# Pachytene checkpoint protein 2 homolog (TRIP13) in Homo sapiens (entries 1 to 251 of 754)

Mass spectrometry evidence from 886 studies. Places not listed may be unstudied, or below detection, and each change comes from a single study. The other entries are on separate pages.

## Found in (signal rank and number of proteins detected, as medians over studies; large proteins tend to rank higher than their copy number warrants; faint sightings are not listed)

* HUVEC-CS cells: #480 of 5900 (1 study)
* LM3 cells: #520 of 5300 (1 study)
* cervical squamous cell carcinoma cells: #570 of 6300 (1 study)
* SW1463 cells: #700 of 8600 (1 study)
* low-grade serous ovarian cancer cells: #460 of 3400 (1 study)
* PNT1A cells: #610 of 5300 (1 study)
* OECM-1 cells: #690 of 6700 (1 study)
* EGI-1 cells: #650 of 5800 (1 study)
* SK-MEL-147 cells: #760 of 8000 (1 study)
* HCT-15 cells: #680 of 5400 (1 study)
* LX-2 cells: #800 of 7300 (2 studies, 780 to 830)
* SUM159PT cells: #750 of 5600 (5 studies, 680 to 1000)
* UM-UC-3 cells: #650 of 4100 (2 studies, 400 to 900)
* T-REx-293 cells: #850 of 7100 (2 studies, 830 to 870)
* H1299 cells: #880 of 7300 (3 studies, 480 to 1100)
* DU145 cells: #820 of 6200 (2 studies, 550 to 1100)
* HEK293A cells: #690 of 4400 (1 study)
* LP-1 cells: #960 of 8100 (1 study)
* lymphoma cell lines: #1000 of 9100 (1 study)
* BxPC-3 cells: #650 of 3300 (3 studies, 650 to 1500)
* MCF7-TR cells: #640 of 3100 (1 study)
* VM-Cub-1 cells: #580 of 2400 (1 study)
* H4 neuroglioma cells: #690 of 3500 (1 study)
* Flp-In 293 cells: #1000 of 7700 (1 study)
* HT-1080 cells: #850 of 5000 (5 studies, 630 to 1000)
* H441 cells: #1100 of 7600 (3 studies, 690 to 1900)
* PSN1 cells: #1200 of 8900 (1 study)
* H1792 cells: #670 of 2900 (1 study)
* BLM cells: #1100 of 7700 (1 study)
* Patu-T cells: #660 of 2800 (1 study)
* HEK293 Flp-In cells: #1200 of 8400 (1 study)
* SiHa cells (Homo sapiens with Human papillomavirus type 16): #820 of 3900 (1 study)
* Mast97 cells: #1200 of 8700 (1 study)
* KURAMOCHI cells: #950 of 5100 (1 study)
* THP-1 cells (Homo sapiens with Semliki Forest virus): #930 of 4900 (1 study)
* RPMI-8226 cells: #940 of 4900 (3 studies, 290 to 1700)
* HPNE cells: #970 of 4900 (1 study)
* T24 cells: #1100 of 5700 (3 studies, 850 to 1100)
* MAST109 cells: #1300 of 8700 (1 study)
* A549-hACE2 cells (Homo sapiens with Severe acute respiratory syndrome coronavirus 2): #1100 of 6700 (1 study)
* MO3.13 cells: #800 of 3200 (1 study)
* KCNR cells: #1300 of 8700 (1 study)
* 1321N1 cells: #1500 of 11000 (1 study)
* SCC61 cells: #830 of 3300 (1 study)
* HT-29 cells: #1200 of 7500 (5 studies, 1100 to 1900)
* NCI-H660 cells: #1400 of 9500 (1 study)
* 143B cells: #980 of 4500 (1 study)
* C-28/I2 cells: #910 of 3800 (1 study)
* NLF cells: #880 of 3600 (1 study)
* NCI-H1975 cells: #1100 of 5500 (2 studies, 750 to 1400)
* QBI-293 cells: #1200 of 7000 (1 study)
* Flp-In T-REx 293 cells: #1400 of 8300 (1 study)
* tumor pericytes: #1100 of 5600 (1 study)
* A549-hACE2 cells: #1200 of 6700 (1 study)
* HAP1 cells: #1200 of 7000 (12 studies, middle half 930 to 1500)
* LN-229 cells: #800 of 2900 (1 study)
* HCCLM3 cells: #1200 of 5800 (1 study)
* A2780 cells: #1300 of 7300 (3 studies, 1300 to 2000)
* BT12 cells: #750 of 2400 (1 study)
* testis: #960 of 3900 (2 studies, 840 to 1100)
* A549 cells (Homo sapiens with Influenza B virus): #1100 of 5300 (1 study)
* JJN-3 cells: #1400 of 8400 (1 study)
* SKOV3-IP1 cells: #1200 of 6300 (1 study)
* HEK293 cells: #1200 of 5500 (51 studies, middle half 960 to 1500)
* 293T cells (Homo sapiens with Severe acute respiratory syndrome coronavirus 2): #1400 of 7600 (1 study)
* LPS141 cells: #1300 of 6600 (1 study)
* cultured cancer cells: #1500 of 8300 (1 study)
* MNT-1 cells: #1200 of 5800 (2 studies, 820 to 1600)
* CHLA-266 cells: #840 of 2700 (1 study)
* SNU-C5 cells (Homo sapiens with Escherichia coli): #1500 of 9100 (1 study)
* SK-MEL-28 cells: #1700 of 11000 (1 study)
* MFM223 and MDA-MB-231 cells: #1300 of 6900 (1 study)
* SNU-387 cells: #1300 of 6300 (2 studies, 1100 to 1500)
* MIA PaCa-2 cells: #1200 of 5100 (13 studies, middle half 930 to 1400)
* OPM-2 cells: #1500 of 8100 (1 study)
* HaCaT cells: #1400 of 7100 (4 studies, 1200 to 1800)
* MM.1S cells: #1200 of 5600 (8 studies, middle half 870 to 1900)
* A1847 cells: #1100 of 4400 (1 study)
* HL-60 cells: #1200 of 5400 (5 studies, 690 to 1600)
* foreskin fibroblasts: #1400 of 7200 (1 study)
* 786-O cells: #720 of 1900 (2 studies, 590 to 860)
* MDA-MB-468 cells: #1200 of 5600 (5 studies, 800 to 1600)
* dermal microvascular endothelial cells: #1400 of 6700 (2 studies, 560 to 2200)
* imBMEP-A cells: #990 of 3500 (1 study)
* SH-SY5Y cells: #1400 of 7300 (14 studies, middle half 1200 to 1700)
* GAMG cells: #1400 of 7000 (2 studies, 870 to 1900)
* hCMEC/D3 cells: #1300 of 5500 (2 studies, 950 to 1600)
* A375R cells: #1300 of 5600 (1 study)
* BT-474 cells: #1300 of 5800 (4 studies, 1300 to 2400)
* NIH:OVCAR-3 cells: #1200 of 4900 (1 study)
* SiHa cells: #660 of 1400 (1 study)
* IMR-90 cells: #1500 of 7500 (1 study)
* bone marrow reticulocytes: #720 of 1700 (1 study)
* urothelial tumor cells: #1100 of 3700 (1 study)
* SNU-C5 cells: #1600 of 8000 (1 study)
* A375 cells: #1400 of 6000 (13 studies, middle half 1300 to 1700)
* HMy2.C1R cells: #1500 of 7700 (1 study)
* COR-L24 cells: #1600 of 8500 (1 study)
* hTERT RPE-1 cells: #1500 of 7100 (3 studies, 1500 to 2300)
* NCI-H1568 cells: #1500 of 7200 (1 study)
* A549 cells (Homo sapiens with Simian adenovirus Y25 with Severe acute respiratory syndrome coronavirus 2): #1400 of 6400 (1 study)
* PC-3 and PC-3M cells: #910 of 2600 (1 study)
* SEM cells: #1600 of 8100 (1 study)
* HEK293T cells: #1300 of 5400 (44 studies, middle half 1100 to 1600)
* A549 cells (Homo sapiens with Influenza A virus): #1500 of 7100 (4 studies, 1200 to 2200)
* K562 cells: #1400 of 5900 (23 studies, middle half 1200 to 1800)
* BEAS-2B cells: #1300 of 5200 (2 studies, 1100 to 1500)
* bone marrow stromal stem cells: #1100 of 3700 (1 study)
* prostate tumor orthograft (Homo sapiens with Mus musculus): #980 of 3000 (1 study)
* SK-N-BE(2)-C cells: #1200 of 4700 (1 study)
* SCaBER cells: #1300 of 5400 (1 study)
* U2OS cells: #1300 of 5000 (19 studies, middle half 980 to 1900)
* NB4 cells: #1400 of 6000 (1 study)
* EBC-1 cells: #1500 of 7100 (1 study)
* cholangiocytes: #1600 of 7500 (1 study)
* neuroblastoma cells: #950 of 2700 (2 studies, 910 to 990)
* HFFF-TERT fibroblasts (Homo sapiens with human cytomegalovirus): #1400 of 5800 (1 study)
* KYSE-270 cells: #1700 of 8300 (1 study)
* NCI-H1650 cells: #1100 of 3300 (1 study)
* A549 cells (Homo sapiens with Human adenovirus C serotype 5): #1400 of 5600 (1 study)
* RD cells: #1600 of 7700 (2 studies, 1000 to 2200)
* Jurkat cells: #1500 of 6200 (17 studies, middle half 1300 to 1800)
* OE33 cells: #1300 of 4600 (2 studies, 970 to 1600)
* urothelial tumoroids: #1200 of 3800 (1 study)
* MDA-MB-231-LM2 cells: #1400 of 5600 (1 study)
* UMRC-2 cells: #920 of 2400 (1 study)
* HCC38 cells: #590 of 960 (1 study)
* sperm: #960 of 2600 (9 studies, middle half 850 to 1200)
* bladder cancer cell lines: #1300 of 4900 (1 study)
* 293T cells: #1400 of 5400 (2 studies, 1300 to 1400)
* A431 cells: #1700 of 7900 (3 studies, 930 to 2600)
* MelJuSo cells: #1400 of 5000 (2 studies, 1200 to 1500)
* OVSAHO cells: #1400 of 5000 (1 study)
* GSC456 glioblastoma stem cells: #1600 of 7000 (1 study)
* EA.hy926 cells: #1700 of 7900 (2 studies, 1700 to 1800)
* MOLM-13 cells: #1500 of 5800 (3 studies, 850 to 2800)
* SK-OV-3 cells: #1300 of 4900 (2 studies, 1300 to 1400)
* SK-N-BE(2) cells: #1600 of 6600 (2 studies, 1400 to 1700)
* MCF10A cells: #1500 of 6400 (6 studies, 1200 to 3900)
* Caki-1 cells: #1000 of 2800 (2 studies, 750 to 1300)
* RT-112 cells: #980 of 2600 (1 study)
* CaOV3 cells: #1400 of 5000 (1 study)
* 2-cell embryo: #1500 of 6100 (1 study)
* HMEC-1 cells: #1100 of 3300 (1 study)
* podocytes: #1100 of 2900 (1 study)
* stem cell-derived cerebral organoids: #1500 of 5600 (1 study)
* 22Rv1 cells: #1400 of 5200 (7 studies, 980 to 3100)
* MKN45 cells: #980 of 2400 (1 study)
* pancreatic stellate cells: #1300 of 4200 (1 study)
* D283 Med cells: #2000 of 9600 (1 study)
* HaCaT cells (Homo sapiens with Human alphaherpesvirus 1): #1500 of 5800 (1 study)
* LN-18 cells: #960 of 2300 (1 study)
* U251 cells: #1500 of 5400 (3 studies, 1400 to 1900)
* SW480 cells: #1700 of 6700 (8 studies, middle half 1400 to 1800)
* Ewing sarcoma cells: #1700 of 7300 (1 study)
* glioma stem cells: #1700 of 7000 (3 studies, 1300 to 1800)
* fibroblasts (Homo sapiens with Murine respirovirus): #1800 of 7300 (1 study)
* AC16 cells: #1700 of 6500 (2 studies, 1300 to 2000)
* T47D cells: #1300 of 4300 (8 studies, middle half 990 to 1800)
* RCC4 cells: #1600 of 6300 (1 study)
* HCC1937 cells: #1300 of 4100 (1 study)
* BT-20 cells: #1600 of 6000 (2 studies, 1100 to 2100)
* ES-2 cells: #1500 of 4800 (1 study)
* LS180 cells: #2200 of 11000 (1 study)
* OV81.2 cells: #1800 of 7200 (1 study)
* LUHMES cells: #1400 of 4700 (2 studies, 1400 to 1500)
* A549 cells: #1700 of 6500 (24 studies, middle half 1100 to 2000)
* SW620 cells: #1700 of 6500 (5 studies, 1300 to 2400)
* THP-1 cells: #1600 of 5900 (13 studies, middle half 1300 to 2100)
* trophectoderm-like cells: #2000 of 8600 (1 study)
* SNU-423 cells: #1700 of 6600 (1 study)
* PC-3 cells: #1600 of 5800 (10 studies, middle half 1400 to 2200)
* WM239A cells: #1800 of 7200 (1 study)
* U1 cells (Homo sapiens with Human immunodeficiency virus 1): #1700 of 6400 (1 study)
* SKM-1 cells: #1700 of 6000 (1 study)
* hESC-derived organoids: #1800 of 7200 (1 study)
* C-33 A cells: #800 of 1400 (1 study)
* A549-ACE2 cells (Homo sapiens with Severe acute respiratory syndrome-related coronavirus): #1600 of 5700 (1 study)
* A549-ACE2 cells (Homo sapiens with Severe acute respiratory syndrome coronavirus 2): #1600 of 5700 (3 studies, 1600 to 2200)
* A549-ACE2 cells: #1600 of 5700 (3 studies, 1500 to 2500)
* HMC3 cells: #2000 of 8100 (2 studies, 1200 to 2800)
* PLB-985 cells: #1700 of 5900 (1 study)
* NCH82 cells: #1100 of 2600 (1 study)
* A-498 cells: #1600 of 5300 (2 studies, 1400 to 1800)
* OVCAR-3 cells: #2000 of 8700 (2 studies, 1100 to 2900)
* SW1710 cells: #1100 of 2500 (1 study)
* gingival fibroblasts (Homo sapiens with Human alphaherpesvirus 1): #1600 of 5200 (1 study)
* LNCaP-abl cells: #960 of 1900 (1 study)
* AML cells: #1700 of 5700 (3 studies, 750 to 2800)
* iPSC-derived midbrain progenitor cells: #1800 of 6700 (1 study)
* Panc 10.05 cells: #1600 of 5500 (1 study)
* Hs 766T cells: #1100 of 2400 (2 studies, 790 to 1400)
* NB1 cells: #2000 of 8300 (2 studies, 970 to 3100)
* brain endothelial cells: #2100 of 8500 (1 study)
* HFE145 cells: #1100 of 2400 (1 study)
* SW1990 cells: #1900 of 7000 (1 study)
* CD4+ CAR-T cells: #1600 of 5100 (1 study)
* Ewing sarcoma xenograft tumors (Homo sapiens with Mus musculus): #1700 of 5600 (1 study)
* Hs 578T cells: #1700 of 5600 (2 studies, 1300 to 2100)
* induced pluripotent stem cells: #2000 of 7700 (14 studies, middle half 1700 to 2700)
* SK-N-BE(2) cells (Homo sapiens with Human alphaherpesvirus 3): #1700 of 5600 (1 study)
* LM2 cells: #1900 of 7400 (1 study)
* germinal vesicle oocytes: #1800 of 6000 (1 study)
* ovarian clear cell carcinoma cells: #1800 of 6100 (1 study)
* brain microvascular endothelial cells: #1600 of 4900 (5 studies, 1300 to 2100)
* U-87 MG cells: #1600 of 5200 (4 studies, 1100 to 2800)
* H460 cells: #1800 of 6500 (1 study)
* HCT116 cells: #1700 of 5600 (30 studies, middle half 1400 to 2000)
* iPSC-derived cardiac cells: #1900 of 6800 (1 study)
* NCI-H2030 cells: #1700 of 5600 (2 studies, 1300 to 2100)
* Caco-2 cells: #1700 of 5700 (4 studies, 1100 to 4100)
* HPDE cells: #1200 of 2500 (1 study)
* Panc-1 cells: #1900 of 6600 (5 studies, 1400 to 2500)
* A673 cells: #1800 of 5900 (2 studies, 1400 to 2200)
* HLE-B3 cells: #1600 of 4600 (1 study)
* Expi293F cells: #1400 of 3400 (1 study)
* ACHN cells: #1400 of 3400 (1 study)
* C1R cells: #1100 of 2200 (1 study)
* MV4-11 cells: #1900 of 6300 (6 studies, 1400 to 2600)
* reticulocytes: #800 of 1200 (1 study)
* BT-549 cells: #1800 of 5900 (4 studies, 1400 to 2700)
* IGROV1 cells: #1700 of 5200 (1 study)
* LNCaP cells: #1900 of 6300 (4 studies, 1300 to 3300)
* OCI-AML3 cells: #1600 of 4300 (3 studies, 990 to 2000)
* H292 cells: #970 of 1700 (1 study)
* MKN cells: #1100 of 2200 (1 study)
* N/TERT keratinocytes: #1600 of 4700 (1 study)
* MOLT-4 cells: #1800 of 5600 (2 studies)
* KG-1 cells: #1900 of 6000 (1 study)
* keratinocytes: #1500 of 4100 (4 studies, 1100 to 3100)
* Caco-2 cells (Homo sapiens with Severe acute respiratory syndrome coronavirus 2): #1700 of 5100 (4 studies, 1200 to 2400)
* OKF6/TERT1 cells: #1600 of 4100 (1 study)
* neural stem cells: #2200 of 8400 (2 studies, 1900 to 2600)
* CD8+ T cells: #1300 of 2900 (1 study)
* THP-1 macrophages (Homo sapiens with Vaccinia virus): #2100 of 7200 (1 study)
* A431/CCKBR cells: #1500 of 3500 (1 study)
* 1BR3-hTERT cells: #2100 of 7400 (1 study)
* HGEK-16 gingival keratinocytes (Homo sapiens with Aggregatibacter actinomycetemcomitans): #1400 of 3300 (1 study)
* HGEK-16 gingival keratinocytes (Homo sapiens with Aggregatibacter aphrophilus with Aggregatibacter actinomycetemcomitans): #1400 of 3300 (1 study)
* SeAx cells: #1500 of 3500 (1 study)
* HGEK-16 gingival keratinocytes (Homo sapiens with Aggregatibacter aphrophilus): #1400 of 3300 (1 study)
* ME-1 cells: #1900 of 5800 (1 study)
* ECRF24 cells: #1400 of 3300 (1 study)
* HGEK-16 gingival keratinocytes: #1400 of 3100 (1 study)
* SaOS-2 cells: #2100 of 7000 (1 study)
* Huh1 cells: #1900 of 5900 (2 studies, 1700 to 2100)
* Caki-2 cells: #1400 of 3300 (1 study)
* JHOC-5 cells: #2100 of 6900 (2 studies, 1500 to 2700)
* endothelial cells: #1700 of 4300 (1 study)
* BJ-5ta cells: #2000 of 6400 (1 study)
* SW480 and SW620 cells: #1500 of 3700 (1 study)